**Arabidopsis thaliana ZW9, At1g58270/F19C14_8 [Q9SLV3]**

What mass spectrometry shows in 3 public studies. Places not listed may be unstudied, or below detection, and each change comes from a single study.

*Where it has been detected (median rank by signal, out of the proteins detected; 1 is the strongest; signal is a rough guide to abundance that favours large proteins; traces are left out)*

- leaf trichomes  no. 490 of 940 (1 study)

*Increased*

- imbibed (48 h) vs after-ripened seeds, monosomal fraction [seeds of Arabidopsis thaliana accession Col-0]: 8.6× (n=3)

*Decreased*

- var1-1 mutant vs wild type, under cold stress at 12 °C [whole Arabidopsis thaliana plants]: 1.9× (n=3)